## Cdk2 (Cyclin-dependent kinase 2) in Rattus norvegicus [Q63699]

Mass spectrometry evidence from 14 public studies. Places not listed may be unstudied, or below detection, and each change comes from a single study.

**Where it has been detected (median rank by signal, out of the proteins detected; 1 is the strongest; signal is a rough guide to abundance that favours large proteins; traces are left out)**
- RCS cells | #730 of 3400 (1 study)
- INS-1 cells | #1400 of 5000 (1 study)
- astrocytes | #1200 of 3700 (1 study)
- heart primordium | #1700 of 7200 (1 study)
- INS-1 832/13 cells | #1200 of 3200 (1 study)
- thymus | #1400 of 3800 (1 study)
- R28 cells | #1500 of 4200 (1 study)
- primitive heart tube | #1900 of 7100 (1 study)
- testis | #1800 of 2900 (3 studies, 1600 to 1800)
- INS-1E cells | #3900 of 10000 (1 study)
- NR8383 cells | #3500 of 6000 (1 study)
- cultured neuronal cells | #3800 of 6300 (1 study)

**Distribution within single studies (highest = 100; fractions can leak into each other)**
- testis 100, lung 27, kidney 25
- fractions of INS-1E cells: cytoplasm 100, whole 53, membranes 26, nucleus 21

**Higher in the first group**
- 3 days of differentiation vs undifferentiated myoblasts — membrane-enriched fraction of rat L6 myoblast cell line differentiated into myotubes — 1.3× (n=3)
- 7-day myotubes vs undifferentiated myoblasts — membrane-enriched fraction of rat L6 myoblast cell line differentiated into myotubes — 1.4× (n=3)

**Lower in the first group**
- Torin1 vs untreated, Fam134a knockout — rat RCS chondrosarcoma cells — 1.7× (n=4)

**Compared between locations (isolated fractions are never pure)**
- membrane fraction vs total lysate — Rattus norvegicus INS-1E cells — 2.5× lower (n=3)
- nucleus vs total lysate — Rattus norvegicus INS-1E cells — 2.6× lower (n=3)
- testis vs kidney — Rattus norvegicus — 4.1× higher (n=4)